# Protein content of the mouse left ventricle (1 to 223 of 4919)

The whole free wall of the left ventricle was dissected from mouse hearts, snap frozen, and extracted with a detergent buffer. Peptides were fractionated at high pH and measured by label-free mass spectrometry.

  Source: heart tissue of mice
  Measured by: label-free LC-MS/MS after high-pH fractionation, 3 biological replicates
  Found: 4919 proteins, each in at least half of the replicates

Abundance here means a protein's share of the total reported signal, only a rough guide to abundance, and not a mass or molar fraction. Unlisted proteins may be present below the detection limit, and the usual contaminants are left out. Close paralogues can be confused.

Myh6 (Myosin-6) [Q02566]: 5%; Ttn (titin) [ENSMUSP00000097561]: 2.1%; Atp5f1a (ATP synthase F(1) complex subunit alpha, mitochondrial) [Q03265]: 1.6%; Alb (Albumin) [P07724]: 1.6%; Aco2 (Aconitate hydratase, mitochondrial) [Q99KI0]: 1.5%; Atp5f1b (ATP synthase F(1) complex catalytic subunit beta, mitochondrial) [P56480]: 1.2%; Mb (Myoglobin) [P04247]: 1.2%; Hadha (Trifunctional enzyme subunit alpha, mitochondrial) [Q8BMS1]: 1.1%; Mybpc3 (myosin binding protein C, cardiac) [ENSMUSP00000127070]: 1.1%; Atp2a2 (Sarcoplasmic/endoplasmic reticulum calcium ATPase 2) [O55143]: 1.1%; Hbb-bt (hemoglobin, beta adult t chain) [ENSMUSP00000095794]: 1%; Ckmt2 (Creatine kinase S-type, mitochondrial) [Q6P8J7]: 0.95%; Myl2 (Myosin regulatory light chain 2, ventricular/cardiac muscle isoform) [P51667]: 0.93%; Mdh2 (Malate dehydrogenase, mitochondrial) [P08249]: 0.83%; Gapdh (glyceraldehyde-3-phosphate dehydrogenase) [ENSMUSP00000113942]: 0.81%; Ckm (creatine kinase, muscle) [ENSMUSP00000003643]: 0.8%; Acaa2 (3-ketoacyl-CoA thiolase, mitochondrial) [Q8BWT1]: 0.79%; Aldoa (aldolase A, fructose-bisphosphate) [ENSMUSP00000084846]: 0.75%; Actc1 (Actin, alpha cardiac muscle 1) [P68033]: 0.74%; Idh2 (Isocitrate dehydrogenase [NADP], mitochondrial) [P54071]: 0.73%; Fabp3 (Fatty acid-binding protein, heart) [P11404]: 0.71%; Myl3 (Myosin light chain 3) [P09542]: 0.71%; Hba-a1 (hemoglobin alpha, adult chain 1) [ENSMUSP00000090897]: 0.69%.
Got2 (Aspartate aminotransferase, mitochondrial) [P05202]: 0.68%; Slc25a4 (ADP/ATP translocase 1) [P48962]: 0.68%; Ogdh (2-oxoglutarate dehydrogenase complex component E1) [Q60597]: 0.67%; Hadhb (Trifunctional enzyme subunit beta, mitochondrial) [Q99JY0]: 0.67%; Eno3 (Beta-enolase) [P21550]: 0.64%; Acadl (acyl-Coenzyme A dehydrogenase, long-chain) [ENSMUSP00000027153]: 0.59%; Myom1 (Myomesin-1) [Q62234]: 0.53%; Sdha (Succinate dehydrogenase [ubiquinone] flavoprotein subunit, mitochondrial) [Q8K2B3]: 0.52%; Hspd1 (60 kDa heat shock protein, mitochondrial) [P63038]: 0.52%; Acadm (Medium-chain specific acyl-CoA dehydrogenase, mitochondrial) [P45952]: 0.51%; Hadh (Hydroxyacyl-coenzyme A dehydrogenase, mitochondrial) [Q61425]: 0.5%; Pdha1 (Pyruvate dehydrogenase E1 component subunit alpha, somatic form, mitochondrial) [P35486]: 0.5%; Acadvl (Very long-chain specific acyl-CoA dehydrogenase, mitochondrial) [P50544]: 0.49%; Etfa (Electron transfer flavoprotein subunit alpha, mitochondrial) [Q99LC5]: 0.47%; Mdh1 (Malate dehydrogenase, cytoplasmic) [P14152]: 0.47%; Acat1 (Acetyl-CoA acetyltransferase, mitochondrial) [Q8QZT1]: 0.47%; Hspa9 (Stress-70 protein, mitochondrial) [P38647]: 0.47%; Etfb (Electron transfer flavoprotein subunit beta) [Q9DCW4]: 0.46%; Pgk1 (Phosphoglycerate kinase 1) [P09411]: 0.46%; Hspa8 (Heat shock cognate 71 kDa protein) [P63017]: 0.46%; Myom2 (myomesin 2) [ENSMUSP00000033842]: 0.45%; Atp5po (ATP synthase peripheral stalk subunit OSCP, mitochondrial) [Q9DB20]: 0.45%; Fh (Fumarate hydratase, mitochondrial) [P97807]: 0.45%.
Cycs (Cytochrome c, somatic) [P62897]: 0.44%; Pkm (Pyruvate kinase PKM) [P52480]: 0.42%; Tpi1 (Triosephosphate isomerase) [P17751]: 0.41%; Got1 (Aspartate aminotransferase, cytoplasmic) [P05201]: 0.41%; Pygm (Glycogen phosphorylase, muscle form) [Q9WUB3]: 0.41%; Ndufs1 (NADH-ubiquinone oxidoreductase 75 kDa subunit, mitochondrial) [Q91VD9]: 0.4%; Ldhb (L-lactate dehydrogenase B chain) [P16125]: 0.4%; Gm20425 (predicted gene 20425) [ENSMUSP00000127808]: 0.4%; Etfdh (Electron transfer flavoprotein-ubiquinone oxidoreductase, mitochondrial) [Q921G7]: 0.39%; Atp5f1c (ATP synthase F(1) complex subunit gamma, mitochondrial) [Q91VR2]: 0.38%; Sucla2 (Succinate--CoA ligase [ADP-forming] subunit beta, mitochondrial) [Q9Z2I9]: 0.38%; Dld (Dihydrolipoyl dehydrogenase, mitochondrial) [O08749]: 0.37%; Tpm1 (Tropomyosin alpha-1 chain) [P58771]: 0.37%; Nnt (nicotinamide nucleotide transhydrogenase) [ENSMUSP00000096753]: 0.36%; Pgam2 (Phosphoglycerate mutase 2) [O70250]: 0.36%; Uqcrc1 (Cytochrome b-c1 complex subunit 1, mitochondrial) [Q9CZ13]: 0.35%; Uqcrc2 (Cytochrome b-c1 complex subunit 2, mitochondrial) [Q9DB77]: 0.35%; Atp5pd (ATP synthase peripheral stalk subunit d, mitochondrial) [Q9DCX2]: 0.35%; Idh3a (Isocitrate dehydrogenase [NAD] subunit alpha, mitochondrial) [Q9D6R2]: 0.34%; Cs (Citrate synthase, mitochondrial) [Q9CZU6]: 0.34%; Srl (Sarcalumenin) [Q7TQ48]: 0.33%; Ech1 (Delta(3,5)-Delta(2,4)-dienoyl-CoA isomerase, mitochondrial) [O35459]: 0.32%; Dlat (Dihydrolipoyllysine-residue acetyltransferase component of pyruvate dehydrogenase complex, mitochondrial) [Q8BMF4]: 0.32%.
Apoa1 (Apolipoprotein A-I) [Q00623]: 0.31%; Hsp90ab1 (Heat shock protein HSP 90-beta) [P11499]: 0.31%; Idh3b (isocitrate dehydrogenase 3 (NAD+) beta) [ENSMUSP00000028892]: 0.3%; Gatd3 (Glutamine amidotransferase-like class 1 domain-containing protein 3, mitochondrial) [Q9D172]: 0.29%; Ldb3 (LIM domain-binding protein 3) [Q9JKS4]: 0.29%; Atp1a1 (Sodium/potassium-transporting ATPase subunit alpha-1) [Q8VDN2]: 0.29%; Tufm (Elongation factor Tu, mitochondrial) [Q8BFR5]: 0.29%; Pdhb (Pyruvate dehydrogenase E1 component subunit beta, mitochondrial) [Q9D051]: 0.29%; Sdhb (Succinate dehydrogenase [ubiquinone] iron-sulfur subunit, mitochondrial) [Q9CQA3]: 0.28%; Immt (MICOS complex subunit Mic60) [Q8CAQ8]: 0.28%; Tubb4b (Tubulin beta-4B chain) [P68372]: 0.28%; Oxct1 (Succinyl-CoA:3-ketoacid coenzyme A transferase 1, mitochondrial) [Q9D0K2]: 0.28%; Cpt2 (Carnitine O-palmitoyltransferase 2, mitochondrial) [P52825]: 0.27%; Ak1 (Adenylate kinase isoenzyme 1) [Q9R0Y5]: 0.27%; Ahnak (AHNAK nucleoprotein (desmoyokin)) [ENSMUSP00000090633]: 0.26%; Atp5pb (ATP synthase peripheral stalk subunit b, mitochondrial) [Q9CQQ7]: 0.26%; Echs1 (Enoyl-CoA hydratase, mitochondrial) [Q8BH95]: 0.26%; Idh3g (Isocitrate dehydrogenase [NAD] subunit gamma 1, mitochondrial) [P70404]: 0.26%; Eef1a2 (Elongation factor 1-alpha 2) [P62631]: 0.25%; Gpi (Glucose-6-phosphate isomerase) [P06745]: 0.25%; Eef2 (Elongation factor 2) [P58252]: 0.25%; Decr1 (2,4-dienoyl-CoA reductase [(3E)-enoyl-CoA-producing], mitochondrial) [Q9CQ62]: 0.25%; Nme2 (Nucleoside diphosphate kinase B) [Q01768]: 0.25%.
Csrp3 (Cysteine and glycine-rich protein 3) [P50462]: 0.25%; Cox6c (Cytochrome c oxidase subunit 6C) [Q9CPQ1]: 0.24%; Pygb (Glycogen phosphorylase, brain form) [Q8CI94]: 0.24%; Sod2 (Superoxide dismutase [Mn], mitochondrial) [P09671]: 0.23%; Serpina1d (Alpha-1-antitrypsin 1-4) [Q00897]: 0.23%; Cryab (Alpha-crystallin B chain) [P23927]: 0.23%; Trim72 (Tripartite motif-containing protein 72) [Q1XH17]: 0.23%; Acsl1 (Long-chain-fatty-acid--CoA ligase 1) [P41216]: 0.22%; Vdac1 (Non-selective voltage-gated ion channel VDAC1) [Q60932]: 0.22%; Acads (Short-chain specific acyl-CoA dehydrogenase, mitochondrial) [Q07417]: 0.22%; Ldha (L-lactate dehydrogenase A chain) [P06151]: 0.22%; Akr1b1 (Aldo-keto reductase family 1 member B1) [P45376]: 0.22%; Suclg1 (Succinate--CoA ligase [ADP/GDP-forming] subunit alpha, mitochondrial) [Q9WUM5]: 0.22%; Pfkm (ATP-dependent 6-phosphofructokinase, muscle type) [P47857]: 0.21%; Eci1 (enoyl-Coenzyme A delta isomerase 1) [ENSMUSP00000024946]: 0.21%; Anxa6 (Annexin A6) [P14824]: 0.21%; Tuba4a (Tubulin alpha-4A chain) [P68368]: 0.21%; Vcl (Vinculin) [Q64727]: 0.2%; Hspa5 (Endoplasmic reticulum chaperone BiP) [P20029]: 0.2%; Casq2 (Calsequestrin-2) [O09161]: 0.2%; Fabp4 (Fatty acid-binding protein, adipocyte) [P04117]: 0.2%; Cox5a (Cytochrome c oxidase subunit 5A, mitochondrial) [P12787]: 0.19%; Fhl2 (Four and a half LIM domains protein 2) [O70433]: 0.19%.
Vcp (Transitional endoplasmic reticulum ATPase) [Q01853]: 0.19%; Ndufv1 (NADH dehydrogenase [ubiquinone] flavoprotein 1, mitochondrial) [Q91YT0]: 0.18%; Aldh6a1 (Methylmalonate-semialdehyde/malonate-semialdehyde dehydrogenase [acylating], mitochondrial) [Q9EQ20]: 0.18%; Atp5me (ATP synthase F(0) complex subunit e, mitochondrial) [Q06185]: 0.18%; Dlst (Dihydrolipoyllysine-residue succinyltransferase component of 2-oxoglutarate dehydrogenase complex, mitochondrial) [Q9D2G2]: 0.18%; Serpina3k (serine (or cysteine) peptidase inhibitor, clade A, member 3K) [ENSMUSP00000042095]: 0.17%; Hspe1 (10 kDa heat shock protein, mitochondrial) [Q64433]: 0.17%; Crat (Carnitine O-acetyltransferase) [P47934]: 0.17%; Pzp (pregnancy zone protein) [ENSMUSP00000032510]: 0.17%; Naca (Nascent polypeptide-associated complex subunit alpha, muscle-specific form) [P70670]: 0.16%; Pgm1 (Phosphoglucomutase-1) [Q9D0F9]: 0.16%; Tln1 (Talin-1) [P26039]: 0.16%; Prdx5 (Peroxiredoxin-5, mitochondrial) [P99029]: 0.16%; Eno1 (Alpha-enolase) [P17182]: 0.16%; Cox4i1 (Cytochrome c oxidase subunit 4 isoform 1, mitochondrial) [P19783]: 0.16%; Sptan1 (spectrin alpha, non-erythrocytic 1) [ENSMUSP00000097797]: 0.15%; Uqcrb (ubiquinol-cytochrome c reductase binding protein) [ENSMUSP00000021993]: 0.15%; Cox6b1 (Cytochrome c oxidase subunit 6B1) [P56391]: 0.15%; Msn (Moesin) [P26041]: 0.15%; Nipsnap2 (glioblastoma amplified sequence) [ENSMUSP00000083211]: 0.15%; Crip2 (Cysteine-rich protein 2) [Q9DCT8]: 0.15%; Ywhae (14-3-3 protein epsilon) [P62259]: 0.15%; Uqcrfs1 (Cytochrome b-c1 complex subunit Rieske, mitochondrial) [Q9CR68]: 0.15%.
Ugp2 (UTP--glucose-1-phosphate uridylyltransferase) [Q91ZJ5]: 0.15%; Ivd (Isovaleryl-CoA dehydrogenase, mitochondrial) [Q9JHI5]: 0.14%; Acot2 (Acyl-coenzyme A thioesterase 2, mitochondrial) [Q9QYR9]: 0.14%; Slc25a3 (Solute carrier family 25 member 3) [Q8VEM8]: 0.14%; Vwa8 (von Willebrand factor A domain-containing protein 8) [Q8CC88]: 0.14%; Cox5b (cytochrome c oxidase subunit Vb) [ENSMUSP00000079944]: 0.14%; Cavin1 (Caveolae-associated protein 1) [O54724]: 0.14%; Prdx1 (Peroxiredoxin-1) [P35700]: 0.14%; Prdx2 (Peroxiredoxin-2) [Q61171]: 0.14%; Opa1 (Dynamin-like GTPase OPA1, mitochondrial) [P58281]: 0.14%; Ryr2 (Ryanodine receptor 2) [E9Q401]: 0.14%; Cpt1b (Carnitine O-palmitoyltransferase 1, muscle isoform) [Q924X2]: 0.14%; Atp5pf (ATP synthase peripheral stalk subunit F6, mitochondrial) [P97450]: 0.13%; Aldh2 (Aldehyde dehydrogenase, mitochondrial) [P47738]: 0.13%; Acot13 (Acyl-coenzyme A thioesterase 13) [Q9CQR4]: 0.13%; Atp5mg (ATP synthase F(0) complex subunit g, mitochondrial) [Q9CPQ8]: 0.13%; Pebp1 (Phosphatidylethanolamine-binding protein 1) [P70296]: 0.13%; Ephx2 (Bifunctional epoxide hydrolase 2) [P34914]: 0.13%; Myh4 (Myosin-4) [Q5SX39]: 0.13%; Hk1 (Hexokinase-1) [P17710]: 0.13%; Lrpprc (Leucine-rich PPR motif-containing protein, mitochondrial) [Q6PB66]: 0.13%; Vim (Vimentin) [P20152]: 0.12%; Tnnt2 (Troponin T, cardiac muscle) [P50752]: 0.12%.
Ndufa8 (NADH dehydrogenase [ubiquinone] 1 alpha subcomplex subunit 8) [Q9DCJ5]: 0.12%; Sod1 (Superoxide dismutase [Cu-Zn]) [P08228]: 0.12%; Aifm1 (Apoptosis-inducing factor 1, mitochondrial) [Q9Z0X1]: 0.12%; Obscn (obscurin, cytoskeletal calmodulin and titin-interacting RhoGEF) [ENSMUSP00000038264]: 0.12%; Phb2 (Prohibitin-2) [O35129]: 0.12%; Phb1 (Prohibitin 1) [P67778]: 0.12%; Prdx6 (peroxiredoxin 6) [ENSMUSP00000071636]: 0.12%; Cyc1 (Cytochrome c1, heme protein, mitochondrial) [Q9D0M3]: 0.12%; Hsdl2 (Hydroxysteroid dehydrogenase-like protein 2) [Q2TPA8]: 0.12%; Dmd (Dystrophin) [P11531]: 0.12%; Pcca (Propionyl-CoA carboxylase alpha chain, mitochondrial) [Q91ZA3]: 0.11%; Nebl (Nebulette) [Q0II04]: 0.11%; Ndufa4 (NADH dehydrogenase (ubiquinone) 1 alpha subcomplex, 4) [ENSMUSP00000031637]: 0.11%; Hrc (histidine rich calcium binding protein) [ENSMUSP00000082459]: 0.11%; Anxa2 (Annexin A2) [P07356]: 0.11%; Ppia (Peptidyl-prolyl cis-trans isomerase A) [P17742]: 0.11%; Flnc (Filamin-C) [Q8VHX6]: 0.11%; Park7 (Parkinson disease protein 7 homolog) [Q99LX0]: 0.1%; Prdx3 (Thioredoxin-dependent peroxide reductase, mitochondrial) [P20108]: 0.1%; Aldh4a1 (Delta-1-pyrroline-5-carboxylate dehydrogenase, mitochondrial) [Q8CHT0]: 0.1%; Dhrs4 (Dehydrogenase/reductase SDR family member 4) [Q99LB2]: 0.1%; Ndufs2 (NADH dehydrogenase [ubiquinone] iron-sulfur protein 2, mitochondrial) [Q91WD5]: 0.1%; Hibch (3-hydroxyisobutyryl-CoA hydrolase, mitochondrial) [Q8QZS1]: 0.1%.
Ogdhl (oxoglutarate dehydrogenase-like) [ENSMUSP00000022480]: 0.1%; Ndrg2 (Protein NDRG2) [Q9QYG0]: 0.1%; Hspb1 (Heat shock protein beta-1) [P14602]: 0.1%; Mug1 (Murinoglobulin-1) [P28665]: 0.1%; Acss1 (Acetyl-coenzyme A synthetase 2-like, mitochondrial) [Q99NB1]: 0.099%; Actn2 (Alpha-actinin-2) [Q9JI91]: 0.099%; Hspb6 (Heat shock protein beta-6) [Q5EBG6]: 0.098%; C3 (Complement C3) [P01027]: 0.098%; Tnni3 (Troponin I, cardiac muscle) [P48787]: 0.095%; Rps27a (Ubiquitin-ribosomal protein eS31 fusion protein) [P62983]: 0.095%; Mccc1 (Methylcrotonoyl-CoA carboxylase subunit alpha, mitochondrial) [Q99MR8]: 0.095%; Plin4 (Perilipin-4) [O88492]: 0.094%; Ywhag (14-3-3 protein gamma) [P61982]: 0.093%; Vdac2 (Non-selective voltage-gated ion channel VDAC2) [Q60930]: 0.093%; Sptbn1 (Spectrin beta chain, non-erythrocytic 1) [Q62261]: 0.093%; Ndufa2 (NADH dehydrogenase [ubiquinone] 1 alpha subcomplex subunit 2) [Q9CQ75]: 0.093%; Ndufa10 (NADH dehydrogenase [ubiquinone] 1 alpha subcomplex subunit 10, mitochondrial) [Q99LC3]: 0.091%; Coq8a (Atypical kinase COQ8A, mitochondrial) [Q60936]: 0.089%; H1-2 (Histone H1.2) [P15864]: 0.089%; Anxa5 (Annexin A5) [P48036]: 0.089%; Hint1 (Adenosine 5'-monophosphoramidase HINT1) [P70349]: 0.087%; Uqcrq (Cytochrome b-c1 complex subunit 8) [Q9CQ69]: 0.087%; Ppif (Peptidyl-prolyl cis-trans isomerase F, mitochondrial) [Q99KR7]: 0.087%.
Uba1 (Ubiquitin-like modifier-activating enzyme 1) [Q02053]: 0.087%; Ahsg (Alpha-2-HS-glycoprotein) [P29699]: 0.086%; Acad12 (acyl-Coenzyme A dehydrogenase family, member 12) [ENSMUSP00000046497]: 0.085%; Lama2 (Laminin subunit alpha-2) [Q60675]: 0.084%; Ndufa6 (NADH dehydrogenase [ubiquinone] 1 alpha subcomplex subunit 6) [Q9CQZ5]: 0.083%; Lonp1 (Lon protease homolog, mitochondrial) [Q8CGK3]: 0.083%; Hsd17b10 (hydroxysteroid (17-beta) dehydrogenase 10) [ENSMUSP00000026289]: 0.081%; Pdia3 (Protein disulfide-isomerase A3) [P27773]: 0.081%; Cisd1 (CDGSH iron-sulfur domain-containing protein 1) [Q91WS0]: 0.081%; Pdhx (Pyruvate dehydrogenase protein X component, mitochondrial) [Q8BKZ9]: 0.08%; Chchd3 (MICOS complex subunit Mic19) [Q9CRB9]: 0.08%; Ndufv2 (NADH dehydrogenase [ubiquinone] flavoprotein 2, mitochondrial) [Q9D6J6]: 0.079%; Dync1h1 (Cytoplasmic dynein 1 heavy chain 1) [Q9JHU4]: 0.079%; Des (Desmin) [P31001]: 0.079%; Ndufa9 (NADH dehydrogenase (ubiquinone) 1 alpha subcomplex, 9) [ENSMUSP00000085523]: 0.079%; Hspg2 (perlecan (heparan sulfate proteoglycan 2)) [ENSMUSP00000131316]: 0.079%.

Myosin-6, titin, the ventricular light chains Myl2 and Myl3, and many fatty acid oxidation and respiratory enzymes rank highest, as expected for an oxidative working muscle. Albumin and hemoglobins come from blood in the tissue.